I79_003745 (Beta-2-microglobulin) in Cricetulus griseus

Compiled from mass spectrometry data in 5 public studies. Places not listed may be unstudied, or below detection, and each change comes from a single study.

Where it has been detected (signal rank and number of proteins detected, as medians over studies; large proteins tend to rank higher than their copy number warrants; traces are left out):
CHO-K1 cells  rank 1600 of 3000 (3 studies, 190 to 2000)

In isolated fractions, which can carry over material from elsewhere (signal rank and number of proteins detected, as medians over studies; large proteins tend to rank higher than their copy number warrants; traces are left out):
CHO-K1 cells, culture medium  rank 10 of 100 (1 study)
CHO-K1 cells, microvesicles  rank 29 of 300 (1 study)
CHO-K1 cells, extracellular vesicles  rank 31 of 280 (1 study)
CHO cells, culture medium  rank 190 of 1400 (1 study)

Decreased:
non-antibody-producing CHO-K1GS cells grown in shake-flask culture; stationary phase (168 h) vs exponential growth phase (96 h): 1.7x (n=4)

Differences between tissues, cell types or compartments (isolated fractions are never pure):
Cricetulus griseus CHO-K1 cells; small extracellular vesicles vs soluble host cell protein, late death phase: 10x lower (n=2)